## Nuclear pore complex protein Nup50 (Nup50), Rattus norvegicus

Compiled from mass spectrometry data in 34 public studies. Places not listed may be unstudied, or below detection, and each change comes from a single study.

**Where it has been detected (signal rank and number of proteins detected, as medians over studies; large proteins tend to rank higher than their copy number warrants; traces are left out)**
• spermatids	no. 270 of 4200 (1 study)
• spermatocytes	no. 380 of 4300 (1 study)
• heart primordium	no. 930 of 7200 (1 study)
• INS-1 cells	no. 980 of 5000 (1 study)
• INS-1 832/13 cells	no. 840 of 3200 (1 study)
• Sertoli cells	no. 1000 of 4400 (1 study)
• thymus	no. 990 of 3800 (1 study)
• primitive heart tube	no. 1400 of 7100 (1 study)
• INS-1E cells	no. 1400 of 6300 (2 studies, 840 to 2100)
• NR8383 cells	no. 1500 of 6000 (1 study)
• astrocytes	no. 1300 of 3700 (1 study)
• spleen	no. 1200 of 2600 (1 study)
• testis	no. 1300 of 3000 (4 studies, 1000 to 1900)
• RCS cells	no. 1400 of 3400 (1 study)
• bone marrow mesenchymal stromal cells	no. 2600 of 7300 (1 study)
• atrial cardiomyocytes	no. 2100 of 4400 (1 study)
• cultured neuronal cells	no. 2600 of 6300 (1 study)
• neurointermediate lobe of pituitary	no. 2800 of 7400 (2 studies, 2400 to 3200)
• cardiomyocytes	no. 2300 of 4700 (2 studies, 1600 to 3000)
• PC12 cells	no. 2200 of 3600 (1 study)
• cortical neurons	no. 2800 of 4700 (1 study)
• kidney	no. 3800 of 7600 (2 studies, 3700 to 4000)
• heart	no. 3600 of 6500 (2 studies, 3500 to 3700)
• spinal cord	no. 3700 of 6000 (2 studies, 2700 to 4700)
• frontal cortex	no. 4200 of 6700 (1 study)
• hippocampus	no. 4900 of 8000 (3 studies, 3300 to 5200)

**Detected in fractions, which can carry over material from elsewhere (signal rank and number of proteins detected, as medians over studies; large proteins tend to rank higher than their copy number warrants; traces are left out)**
• INS-1E cells, nucleus	no. 360 of 9300 (1 study)

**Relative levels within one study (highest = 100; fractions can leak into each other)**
• testis 100, spleen 59, liver 19, kidney 18, down to brain 10
• testis 100, skeletal muscle 44, lung 23, kidney 20
• fractions of INS-1E cells: nucleus 100, whole 8, membranes 1, cytoplasm 1

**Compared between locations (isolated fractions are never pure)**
• defect callus with scaffold vs contralateral bone, diabetic rats, 21 days, in femoral bone tissue of rats: 1.4× lower (n=4)
• cytoplasm vs total lysate, in Rattus norvegicus INS-1E cells: 11× lower (n=3)
• membrane fraction vs total lysate, in Rattus norvegicus INS-1E cells: 7× lower (n=3)
• nucleus vs total lysate, in Rattus norvegicus INS-1E cells: 12× higher (n=3)
• testis vs liver, both fresh frozen, in Rattus norvegicus: 5.9× higher (n=4)
• testis vs kidney, in Rattus norvegicus: 5× higher (n=4)

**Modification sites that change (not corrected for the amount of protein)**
• S235 phosphorylation (O08587): hyperosmotic stress vs untreated, in differentiated rat L6 myotubes: 3.9× higher (n=3)